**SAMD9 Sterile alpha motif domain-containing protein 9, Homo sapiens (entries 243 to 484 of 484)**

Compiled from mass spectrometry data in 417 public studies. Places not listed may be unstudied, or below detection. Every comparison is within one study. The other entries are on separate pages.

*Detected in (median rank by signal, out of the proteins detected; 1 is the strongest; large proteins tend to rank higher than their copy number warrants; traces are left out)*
K562 cells [#4000 of 8100 (3 studies, 3700 to 5200)]
tumor pericytes [#3300 of 5600 (1 study)]
OCI-AML2 cells [#3500 of 6100 (1 study)]
MIA PaCa-2 cells [#3100 of 4900 (1 study)]
HMC3 cells [#4100 of 8200 (1 study)]
pancreas [#3600 of 6400 (1 study)]
SEM cells [#4100 of 8100 (1 study)]
tumor [#3600 of 6200 (1 study)]
bone marrow mesenchymal stromal cells [#3500 of 5800 (1 study)]
RKO cells [#3800 of 7100 (2 studies, 3400 to 4300)]
MOLM-13 cells [#4000 of 7600 (2 studies, 3600 to 4400)]
valve interstitial cells [#4000 of 7600 (1 study)]
SET-2 cells [#3500 of 5900 (1 study)]
synovial fibroblasts [#3600 of 6000 (1 study)]
bladder cancer cell lines [#3200 of 4900 (1 study)]
K029A cells [#3800 of 6600 (1 study)]
astrocytes (Homo sapiens with Severe acute respiratory syndrome coronavirus 2) [#3500 of 5600 (1 study)]
BT-549 cells [#4000 of 7000 (1 study)]
ME-1 cells [#3600 of 5800 (1 study)]
aortic smooth muscle cells [#3500 of 5300 (1 study)]
SK-MEL-2 cells [#4300 of 8000 (1 study)]
liver [#4000 of 6900 (2 studies)]
astrocytes (Homo sapiens with Human immunodeficiency virus 1 with Severe acute respiratory syndrome coronavirus 2) [#3600 of 5600 (1 study)]
T24 cells [#4300 of 7700 (2 studies, 3600 to 5000)]
HEL92.1.7 cells [#3700 of 5800 (1 study)]
OPM-2 cells [#4400 of 8100 (1 study)]
MCF7 cells [#4200 of 7300 (6 studies, 590 to 5400)]
colorectal tumor [#4900 of 10000 (1 study)]
astrocytes [#3700 of 5600 (1 study)]
heart left ventricle [#4100 of 6800 (2 studies, 2600 to 5600)]
vertebra bone marrow [#3700 of 5400 (1 study)]
SH-SY5Y cells [#4700 of 8900 (2 studies, 4500 to 4900)]
A375R cells [#3800 of 5600 (1 study)]
NCI-H1975 cells [#4400 of 7900 (1 study)]
leukemic stem/progenitor cells [#4400 of 7800 (1 study)]
SK-MEL-28 cells [#5200 of 11000 (1 study)]
OCI-AML5 cells [#3900 of 5900 (1 study)]
peripheral blood AML blasts [#3700 of 5500 (1 study)]
synovial membrane [#4200 of 7000 (1 study)]
PL-21 cells [#3900 of 5700 (1 study)]
SK-BR-3 cells [#3800 of 5600 (1 study)]
iPSC-derived astrocytes (Homo sapiens with JC polyomavirus) [#4400 of 7600 (1 study)]
breast [#3900 of 5900 (1 study)]
HCT116 cells [#4300 of 7100 (6 studies, 3000 to 6800)]
vertebra [#4000 of 5700 (1 study)]
SIG-M5 cells [#4000 of 5800 (1 study)]
PC-3 cells [#4600 of 7500 (4 studies, 3400 to 5000)]
DKFZ-BT66 cells [#4000 of 5700 (1 study)]
HFFF-TERT fibroblasts (Homo sapiens with Human betaherpesvirus 5) [#4200 of 6200 (1 study)]
Huh7 cells [#4900 of 8600 (2 studies, 2500 to 7300)]
T47D cells [#4200 of 6200 (2 studies, 3800 to 4600)]
MM6 cells [#4100 of 5900 (1 study)]
hepatic stellate cells [#4300 of 6400 (1 study)]
DAOY cells [#4500 of 7000 (1 study)]
iPSC-derived microglia [#4400 of 6500 (1 study)]
HEK293 cells [#5100 of 8700 (3 studies, 4900 to 6400)]
lung endothelial cells [#5100 of 8500 (1 study)]
COR-L24 cells [#5100 of 8500 (1 study)]
LPS141 cells [#4500 of 6600 (1 study)]
kidney endothelial cells [#5300 of 8500 (1 study)]
LP-1 cells [#5200 of 8100 (1 study)]
cardiac endothelial cells [#5300 of 8400 (1 study)]
iPSC-derived macrophages [#4900 of 7200 (2 studies, 3600 to 6200)]
aortic endothelial cells [#5300 of 8600 (1 study)]
MFM223 and MDA-MB-231 cells [#4800 of 6900 (1 study)]
liver metastasis [#4900 of 7000 (1 study)]
gastric cancer cell lines [#5100 of 7500 (1 study)]
Caco-2 cells (Homo sapiens with Severe acute respiratory syndrome coronavirus 2) [#5100 of 7400 (1 study)]
brain endothelial cells [#5500 of 8500 (1 study)]
SK-MEL-147 cells [#5400 of 8000 (1 study)]
BLM cells [#5300 of 7700 (1 study)]
ARPE-19 cells [#5600 of 8300 (1 study)]
blood outgrowth endothelial cells [#5800 of 8300 (1 study)]
liver endothelial cells [#5800 of 8400 (1 study)]
D283 Med cells [#6700 of 9600 (1 study)]
LS180 cells [#7400 of 11000 (1 study)]

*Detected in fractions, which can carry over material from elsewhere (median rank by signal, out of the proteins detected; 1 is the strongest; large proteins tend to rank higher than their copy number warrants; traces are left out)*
fibroblasts, organelles (Homo sapiens with Murine respirovirus) [#620 of 6700 (1 study)]
T47D cells, mitochondria [#480 of 2100 (1 study)]
AMO-1 cells, cell surface [#780 of 3300 (2 studies, 690 to 880)]
PNT2 cells, membranes [#770 of 3000 (1 study)]
HNSCC cell lines, culture medium [#780 of 3000 (1 study)]
fibroblasts, organelles [#1300 of 6700 (1 study)]
glioblastoma cells, mitochondria-associated membranes [#1500 of 7500 (1 study)]
fibroblasts, nucleus (Homo sapiens with Murine respirovirus) [#1500 of 6600 (1 study)]
HCT116 cells, nucleus [#1400 of 4700 (1 study)]

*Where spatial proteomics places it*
nucleus (UniProt gives cytoplasm) [U2OS cells, THP-1 cells]
ribosome [CFBE41o- cells]

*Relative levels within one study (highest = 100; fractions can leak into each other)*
upper aerodigestive tract cancer cell lines 100, pleura cancer cell lines 74, thyroid cancer cells 60, urinary tract cancer cells 51, down to endometrium cancer cell lines 15
HCC1954 cells 100, HCC70 cells 77, HCC1187 cells 29, BT-549 cells 25, down to SK-BR-3 cells 13
SUM149PT cells 100, BT-20 cells 75, MDA-MB-157 cells 69, HCC38 cells 56, down to CAL-51 cells 20
MDA-MB-231 cells 100, MDA-MB-468 cells 70, HCC1937 cells 49, HCC1599 cells 48, down to HCC2157 cells 30
HT-29 cells 100, RKO cells 37, induced pluripotent stem cells 11
KG-1 cells 100, RS4;11 cells 97, ML-2 cells 90, MV4-11 cells 86, down to Kasumi-1 cells 18
SK-MEL-3 cells 100, G-361 cells 62, RPMI-7951 cells 57, SH-4 cells 50, down to SK-MEL-1 cells 27
KYSE-270 cells 100, SU.86.86 cells 98, COR-L24 cells 15, TT cells 5
PNT2 cells membranes 100
HUVEC 100, iPSC-derived endothelial cells 16
CAL-33 cells 100, Jurkat cells 22, SK-N-AS cells 21, HEK293T cells 2
Jurkat cells 100, A431 cells 99, LPS141 cells 65, SK-MEL-2 cells 62, down to SK-MEL-147 cells 30
SW1990 cells 100, Panc 10.05 cells 68, HPAC cells 67, AsPC-1 cells 13, down to PANC-1 cells 1
GAMG cells 100, Jurkat cells 60, U2OS cells 15, RKO cells 8, down to MCF7 cells 1
GIN8 cells membranes 100, GIN31 cells membranes 31, GIN28 cells membranes 26
NOMO-1 cells 100, MOLM-16 cells 43, K562 cells 13

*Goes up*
CR-1-31-B (10 nM, 36 h) vs DMSO — human A375 melanoma cells — 2.1x (n=4)
BRAF-inhibitor-resistant A375R vs parental A375, both DMSO-treated — BRAF-inhibitor-resistant human A375R melanoma cells selected with PLX4032 vs human A375 melanoma cells — 2x (n=4)
NS1 G184R vs NS1 G184 virus (S103/I106 background) — human A549 cells — 2.5x (n=6)
NS1 G184R vs NS1 G184 virus (F103/M106 background) — human A549 cells — quantified only in FM G184R (n=6)
IFNα (500 U/ml, 16 h) vs no IFNα, in V5-EGFP expressing cells — human A549 cells expressing doxycycline-induced V5-tagged proteins — quantified only in EGFP IFN (n=3)
bleomycin (60 ug/mL, 72 h) vs DMSO control — human A549 lung adenocarcinoma cells — 1.9x (n=5)
influenza A virus infection (18 h) vs mock — human A549 cells — 2.8x (n=3)
cisplatin vs dimethylformamide vehicle — human A549 lung carcinoma cells — 2x (n=5)
wild-type IFN-beta 1x vs mock — human A549 lung epithelial cells carrying an ISG15-promoter Renilla reporter (AIR cells) — 6.8x (n=3)
wild-type IFN-beta 10x vs mock — human A549 lung epithelial cells carrying an ISG15-promoter Renilla reporter (AIR cells) — 19x (n=3)
IFN-beta deltaS13 1x vs mock — human A549 lung epithelial cells carrying an ISG15-promoter Renilla reporter (AIR cells) — 15x (n=3)
IFN-beta deltaS13 10x vs mock — human A549 lung epithelial cells carrying an ISG15-promoter Renilla reporter (AIR cells) — 29x (n=3)
IFN-beta deltaS13 vs wild-type IFN-beta, both at 1x dose — human A549 lung epithelial cells carrying an ISG15-promoter Renilla reporter (AIR cells) — 2.1x (n=3)
nsp15 H235A EndoU mutant vs wild-type SARS-CoV-2 (48 h) — human stem cell-derived lung alveolar type II epithelial cells — 2.5x (n=3)
nsp15 H235A EndoU mutant vs wild-type SARS-CoV-2 (72 h) — human stem cell-derived lung alveolar type II epithelial cells — 2.7x (n=3)
nsp15 K290A EndoU mutant vs wild-type SARS-CoV-2 (72 h) — human stem cell-derived lung alveolar type II epithelial cells — 2.6x (n=3)
chronic granulomatous disease vs healthy — purified blood neutrophil granulocytes from humans — 1.9x (n=5)
interferon gamma vs untreated — cultured human brain endothelial cells — 1.6x (n=3)
triple-negative breast tumor vs matched adjacent non-tumor tissue — surgically resected breast tissue from patients with triple-negative breast cancer — 2.4x (n=9)
DZNep vs vehicle, mock-infected — primary normal human bronchial epithelial cells (NHBE) grown in culture — 1.6x (n=6)
SARS-CoV infection vs mock, both vehicle-treated — primary normal human bronchial epithelial cells (NHBE) grown in culture — 1.9x (n=6)
SARS-CoV-2 infection vs mock, both vehicle-treated — primary normal human bronchial epithelial cells (NHBE) grown in culture — 2.1x (n=6)
RS-35d (20 µM, 24 h) vs DMSO vehicle — human BxPC-3 pancreatic ductal adenocarcinoma cells — 7.4x (n=3)
SARS-CoV-2 infection (24 h) vs mock — human Calu-3 cells — 1.9x (n=3)
ancestral SARS-CoV-2 (3 days) vs UV-inactivated ancestral virus — human Calu-3 lung adenocarcinoma cells — 2.1x (n=3)
ancestral SARS-CoV-2 (3 days) vs not infected — human Calu-3 lung adenocarcinoma cells — 2.2x (n=3)
alpha variant SARS-CoV-2 (3 days) vs not infected — human Calu-3 lung adenocarcinoma cells — 2.2x (n=3)
ancestral SARS-CoV-2 (7 days) vs UV-inactivated ancestral virus — human Calu-3 lung adenocarcinoma cells — 1.8x (n=3); this study has 2 more such comparisons
100 U interferon-beta vs vehicle at time point 7 — primary human CD4 T cells — 2.3x (n=4)
1000 U interferon-beta vs vehicle at time point 7 — primary human CD4 T cells — 2.4x (n=4)
doxycycline-induced EWSR1-FLI1 knockdown vs untreated — human CHLA-10 Ewing sarcoma cells with doxycycline-inducible EWSR1-FLI1 shRNA — 1.5x (n=3)
LIN28B siRNA vs non-targeting control siRNA — human Daoy medulloblastoma cells — 1.9x (n=3)
toxic epidermal necrolysis vs healthy skin — pan-cytokeratin-positive keratinocytes laser-microdissected from FFPE skin biopsies of people — quantified only in TEN (n=5)
orthochromatic stage vs polychromatophilic stage — FACS-sorted erythroid cells from in vitro differentiation of human CD34+ hematopoietic stem and progenitor cells — 1.8x (n=4)
Sendai virus infection vs uninfected — subcellular fractions of human fibroblast cells — 1.4x (n=3)
Sendai virus (6 h) vs uninfected — human fibroblast cells — 1.3x (n=2)
Sendai virus (8 h) vs uninfected — human fibroblast cells — 1.7x (n=2)
HSV-1 infection 36 h vs 0 h — human gingival fibroblasts cultured in vitro — 2x (n=3)
HSV-1 infection 48 h vs 0 h — human gingival fibroblasts cultured in vitro — 2.1x (n=3)
HSV-1 infection 72 h vs 0 h — human gingival fibroblasts cultured in vitro — 2.2x (n=3)
5 µM FRB44 vs untreated — patient-derived GNS166 glioma stem cells cultured as adherent neural stem cell cultures — 2x (n=4)
5 µM FRB56 vs untreated — patient-derived GNS166 glioma stem cells cultured as adherent neural stem cell cultures — 2x (n=4)
YRDC knockdown vs control knockdown, both in high threonine medium — human GSC456 glioblastoma stem cells — 1.7x (n=4)
IL-1β vs vehicle control — human HaCaT keratinocyte cell pellets — 1.5x (n=5)
V8 protease (24 h) vs vehicle control — culture medium of human HaCaT keratinocytes — 2.2x (n=5)
USP18 knockout vs wild type, both treated with IFN — human HAP1 cells — 8.4x (n=3)
IFNα2a vs untreated, in USP18 knockout — human HAP1 cells — quantified only in KO + IFN (n=3)
TGFB1 (10 ng/mL, 48 h) vs untreated — human HCCLM3 hepatocellular carcinoma cells — 2x (n=3)
ATP5F1B knockout vs wild type — human HEK293 cells — quantified only in ATP5F1B KO (n=3)
HCMV infection (48 h) vs mock, in wild-type cells — human HFF-1 foreskin fibroblasts — 2.6x (n=4)
HCMV infection (72 h) vs mock, in wild-type cells — human HFF-1 foreskin fibroblasts — 1.7x (n=4)
HCMV infection (48 h) vs mock, in ZAP knockout cells — human HFF-1 foreskin fibroblasts — 2.8x (n=4)
HCMV infection (72 h) vs mock, in ZAP knockout cells — human HFF-1 foreskin fibroblasts — 1.7x (n=4)
MVA infection with cytosine arabinoside (18 h) vs mock-infected — human HFFF-TERT telomerase-immortalised foreskin fibroblasts — 1.8x (n=2)
PHD2 and GSTP1 double knockout vs control — human HT29 colorectal cancer cells — 1.7x (n=3)
interferon gamma vs untreated — cultured human umbilical vein endothelial cells — 2x (n=3)
day 7 vs day 0 of differentiation — human imBMEP-A immortalized bone marrow erythroid progenitor cells — quantified only in Day 7 (n=8)
replicative senescent vs proliferative — NP-40-insoluble fraction of human IMR90 lung fibroblasts — 1.7x (n=4)
replicative senescent vs proliferative, both ATP-supplemented — NP-40-insoluble fraction of human IMR90 lung fibroblasts — 1.8x (n=4)
replicative senescent vs proliferative — total lysate of human IMR90 lung fibroblasts — 1.7x (n=4)
Inflachromene (5 days) vs untreated — proliferative early-passage human IMR90 lung fibroblasts — 1.9x (n=3)
replicative senescence vs proliferative cells — human IMR90 lung fibroblasts — 1.7x (n=4)
replicative senescence vs proliferative — human IMR90 lung fibroblasts — 1.7x (n=4)
replicative senescence vs proliferative, both treated with 8 uM Bortezomib for 4 h — human IMR90 lung fibroblasts — 1.7x (n=4)
lesional psoriasis skin vs healthy control skin — laser-microdissected inner epidermis (excluding stratum corneum) of human skin biopsies — 2.8x (n=8)
TNFα and IL-1β stimulation (7 days) vs unstimulated — small extracellular vesicles from the supernatant of human iPSC-derived astrocytes — quantified only in TNFα+IL-1β D7 (n=5)
passage 0 vs day 17 of differentiation — human induced pluripotent stem cells differentiated into keratinocytes in culture — 6.8x (n=5)
LPS (24 h) vs unstimulated — human iPSC-derived macrophages (KOLF2 line) differentiated in culture — 1.8x (n=3)
erdafitinib-resistant vs parental — human JMSU1 bladder cancer cells — 2.4x (n=3)
chronic BRAF-inhibitor resistant vs parental, both DMSO-treated — human K029A melanoma cells — 2.5x (n=3)
pitavastatin (24 h) vs DMSO, in LacZ-expressing cells — chronically BRAF-inhibitor adapted human K029A melanoma cells — 1.4x (n=3)
NANS knockdown (sgNANS #2) vs sgNC control — human MCF7 breast cancer cells — 1.7x (n=3)
NEDD4 siRNA knockdown vs control siRNA — human MDA-MB-231 breast cancer cells — 1.3x (n=3)
palbociclib (7 days) vs DMSO, in serum-containing medium — human MDA-MB-231 breast cancer cells — 1.4x (n=2)
cytokine treatment vs untreated — human melanoma cells (total cell lysate) — 4.4x (n=3)
M1 polarization (LPS + IFN-gamma) vs M2 polarization (IL-4 + IL-13) — in vitro polarized macrophages derived from blood monocytes of healthy donors — 5.2x (n=3)
CAF-induced MDSC vs immature dendritic cells — monocyte-derived myeloid cells from healthy human blood donors — 2.2x (n=3)
SETDB1 knockdown vs control siRNA, both with TGFb1 — conditioned medium of immortalized Duchenne muscular dystrophy human myotubes — quantified only in siSETDB1 + TGFb (n=3)
SARS-CoV-2 infection (72 h) vs mock infection — primary human nasal epithelial cells differentiated at air-liquid interface — 1.7x (n=6)
IFN-γ (24 h) vs no IFN-γ, both with negative control siRNA — human NCI-H1944 lung adenocarcinoma cells — 1.4x (n=3)
IFN-γ (48 h) vs no IFN-γ, both with negative control siRNA — human NCI-H1944 lung adenocarcinoma cells — 1.4x (n=3)
IFN-γ (24 h) vs no IFN-γ, both with PTP4A1 siRNA — human NCI-H1944 lung adenocarcinoma cells — 1.4x (n=3)
IFN-γ (48 h) vs no IFN-γ, both with PTP4A1 siRNA — human NCI-H1944 lung adenocarcinoma cells — 1.5x (n=3)
HPV8 E7 expression vs empty vector — human N/TERT keratinocytes grown on fibronectin-coated dishes for 96 h — 1.5x (n=6)
ATG9A knockout vs sgGAL4 control — human OVCAR-8 ovarian cancer cells — 2x (n=3)
RMC-7977 (168 h) vs DMSO — human PANC-1 pancreatic cancer cells — 2.6x (n=3)
500 nM brequinar (7 days) vs DMSO — human PaTu-8902 pancreatic cancer cells — 3.6x (n=3)
5 uM brequinar (7 days) vs DMSO — human PaTu-8902 pancreatic cancer cells — 3.2x (n=3)
long-term zinc treatment vs untreated — human PC-3 prostate cancer cells — 4.1x (n=3)
differentiation for 10 days vs undifferentiated, wild type — human SH-SY5Y neuroblastoma cells — 2.1x (n=3)
500 nM decitabine vs untreated — human SKOV3-IP1 ovarian cancer cells — 2.2x (n=3)
IFNγ priming vs no priming, both infected with EPEC-0 for 2 h — human SNU-C5 colorectal cancer cells — 1.4x (n=2)
IFNγ priming vs no priming, both infected with EPEC-1 for 2 h — human SNU-C5 colorectal cancer cells — 1.6x (n=2)
MZ1-resistant vs parental — human SUM159 breast cancer cells — 2.1x (n=4)
interferon alpha (10 ng/mL, 16 h) vs untreated — human THP-1 monocytic cells — 2.1x (n=3)
LPS (100 ng/ml, 8 h) vs unstimulated — PMA-differentiated human THP-1 cells expressing dCas9-KRAB (CRISPRi) — 2.1x (n=6)
40 nM bis-HTE-dd-cGAMP for 18 h vs untreated — human THP-1 monocytic cells — 2.9x (n=4)
heat-inactivated MVA (12 h) vs mock-infected (12 h) — PMA-differentiated human THP-1 macrophages — 2.1x (n=2)
LPS + IFNγ (48 h) vs PBS control — PMA-differentiated human THP-1 macrophages — 5.3x (n=4)
prostratin vs untreated — human U1 promonocytic cells latently infected with HIV-1 — 1.7x (n=3)
Nutlin-3a (24 h) vs DMSO, in parental cells — human U2OS osteosarcoma cells — 1.6x (n=10)

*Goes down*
22Rv1 prostate cancer cells vs benign RWPE-1 cells, both in MEM — human 22Rv1 prostate cancer cells vs human RWPE-1 benign prostate epithelial cells — quantified only in RWPE-1 MEM (n=3)
thalidomide-degrader-resistant vs parental — human A1847 ovarian cancer cells — 1.8x (n=4)
48 h after BCR stimulation vs before stimulation — primary chronic lymphocytic leukemia B cells from peripheral blood of patients, cultured ex vivo — 2.3x (n=6)
96 h after BCR stimulation vs before stimulation — primary chronic lymphocytic leukemia B cells from peripheral blood of patients, cultured ex vivo — 2.3x (n=6)
iPSC 201B7 vs parental dermal fibroblasts — human induced pluripotent stem cells 201B7 vs human dermal fibroblasts HDF1388 in culture — 2x (n=3)
differentiation day 3 (72 h) vs proliferating myoblasts (day -1) — immortalized human KM155C25 skeletal muscle satellite cells — 1.4x (n=3)
differentiation day 4 (96 h) vs proliferating myoblasts (day -1) — immortalized human KM155C25 skeletal muscle satellite cells — 1.4x (n=3)
lung adenocarcinoma vs squamous cell carcinoma — formalin-fixed paraffin-embedded non-small cell lung cancer tissue — 1.5x (n=14)
M2a vs M1 polarization, both in 2D culture — human macrophages cultured on type I collagen — 3.7x (n=2)
M2a vs M1 polarization, both in 3D collagen gel — human macrophages cultured on type I collagen — 4.2x (n=2)
IGF1 supplementation vs none, day 3 of differentiation — primary human myotubes differentiated in culture from skeletal muscle myoblasts in serum-free medium — 3x (n=4)
day 10 vs day 1 of differentiation, without IGF1 — primary human myotubes differentiated in culture from skeletal muscle myoblasts in serum-free medium — 3.9x (n=4)
day 10 vs day 1 of differentiation, with IGF1 — primary human myotubes differentiated in culture from skeletal muscle myoblasts in serum-free medium — 4.2x (n=4)
radioresistant OE33R vs parental radiosensitive OE33P — human OE33 oesophageal adenocarcinoma cells — 1.9x (n=4)
PC3 prostate cancer cells vs benign RWPE-1 cells, both in MEM — human PC3 prostate cancer cells vs human RWPE-1 benign prostate epithelial cells — 1.7x (n=3)
KSFM vs MEM culture medium in RWPE-1 cells — human RWPE-1 benign prostate epithelial cells — 4.6x (n=3)
10 µM TBBPS vs DMSO (4 days) — in vitro differentiated human SGBS adipocytes — 1.6x (n=4)
rosiglitazone vs DMSO (8 days) — in vitro differentiated human SGBS adipocytes — 1.9x (n=3)
abrocitinib 4 weeks vs before treatment, lesional skin — skin tape strips from adults with moderate-to-severe atopic dermatitis, abrocitinib arm — 2.3x (n=11)
SW620 vs SW480 cells — human SW620 colorectal adenocarcinoma cells vs human SW480 colorectal adenocarcinoma cells — 1.4x (n=3)
chronic vs acute stimulation at day 8 — in vitro stimulated primary human T cells — 2.7x (n=3)
2-bromopalmitate vs DMSO vehicle — PMA-differentiated human THP-1 macrophages stimulated with LPS and IFNγ for 3 h — 1.6x (n=3)
10 µM ALGERNON (72 h) vs untreated — human U251 glioblastoma cells — 1.7x (n=3)
TBXT-inhibiting DARPin D4 vs control DARPin E3_5, both with non-targeting sgRNA — human UM-Chor1 chordoma cells expressing Cas9 — 2.5x (n=3)
TBXT-inhibiting DARPin D4 vs control DARPin E3_5, both with IGFBP3 knockout — human UM-Chor1 chordoma cells expressing Cas9 — 2.1x (n=3)

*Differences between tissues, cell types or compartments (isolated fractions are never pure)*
immune-enriched vs tumor-enriched cellular neighborhood — archival FFPE triple-negative breast cancer tissue, laser-microdissected cellular neighborhoods — 1.8x lower (n=4)
nucleus vs cytosol, resting cells — Homo sapiens CD4+ T cells — 4.1x lower (n=3)
membrane/organelle fraction vs cytosol, resting cells — Homo sapiens CD4+ T cells — 2.9x lower (n=3)
HT-29 cells vs iPSCs — Homo sapiens — 8.9x higher (n=3)
HUVECs vs iPSCs — Homo sapiens — quantified only in HUVEC (n=3)
KURAMOCHI vs OVSAHO cells — Homo sapiens — 6.7x higher (n=6)
KURAMOCHI vs NIHOVCAR3 cells — Homo sapiens — 4.1x higher (n=6)
KURAMOCHI vs CAOV3 cells — Homo sapiens — 3.3x higher (n=6)

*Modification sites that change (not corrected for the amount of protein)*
S156 phosphorylation (Q5K651): 10% serum (10 min) vs untreated — human cardiac myocytes (HCM) in culture — 4.1x lower (n=4)
S156 phosphorylation (Q5K651): 10% serum (10 min) vs untreated — human DLD-1 cells — 50x higher (n=4)
S156 phosphorylation (Q5K651): 10% serum (10 min) vs untreated — human HaCaT cells — 2.6x higher (n=4)
S858 phosphorylation (Q5K651): 30 min anti-IgM stimulation vs unstimulated, both with DMSO solvent — human BL-2 Burkitt lymphoma cells — 2.1x higher (n=2)
Y1175 phosphorylation (Q5K651): 30 min anti-IgM stimulation vs unstimulated, both with DMSO solvent — human BL-2 Burkitt lymphoma cells — 2.9x higher (n=2)